Guanine nucleotide-exchange factor SEC12 (PF3D7_1116400), Plasmodium falciparum

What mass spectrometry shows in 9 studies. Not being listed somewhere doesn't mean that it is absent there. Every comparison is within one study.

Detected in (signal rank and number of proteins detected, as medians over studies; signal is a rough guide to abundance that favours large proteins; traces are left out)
gametocytes	rank 440 of 4300 (1 study)
cultured cells	rank 810 of 3800 (2 studies, 740 to 880)
stage V gametocytes	rank 880 of 2300 (1 study)
cultured cells (Plasmodium falciparum with Homo sapiens)	rank 1600 of 2500 (1 study)
asexual blood stage (Plasmodium falciparum with Homo sapiens)	rank 2600 of 5900 (1 study)

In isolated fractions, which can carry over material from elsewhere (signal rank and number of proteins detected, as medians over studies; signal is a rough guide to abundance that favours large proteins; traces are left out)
gametocytes, 35-45% sucrose fraction	rank 430 of 1700 (1 study)
gametocytes, 45-60% sucrose fraction	rank 450 of 1700 (1 study)

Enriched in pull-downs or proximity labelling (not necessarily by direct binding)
rapalog-induced miniTurbo recruitment to PfVAP vs no rapalog, in streptavidin pull-downs from Plasmodium falciparum 3D7 blood-stage parasites expressing 2xFKBP-PfVAP and FRB-miniTurbo: 3× (n=3)
PhIL1-BirA-GFP with biotin vs wild-type 3D7 with biotin, in streptavidin pull-downs from Plasmodium falciparum PfPhIL1-BirA-GFP blood-stage parasites vs streptavidin pull-downs from Plasmodium falciparum 3D7 blood-stage parasites: 4.8× (n=2)
PhIL1-BirA-GFP with biotin vs wild-type 3D7 with biotin, in streptavidin pull-downs from Plasmodium falciparum PfPhIL1-BirA-GFP blood-stage parasites, biotinylated peptide eluate vs streptavidin pull-downs from Plasmodium falciparum 3D7 blood-stage parasites, biotinylated peptide eluate: 4.1× (n=2)
PfSAMS-GFP-BirA pull-down vs wild-type NF54 control pull-down, in streptavidin pull-downs from schizont-stage Plasmodium falciparum NF54 parasites cultured in human erythrocytes: quantified only in PfSAMS BioID (n=3)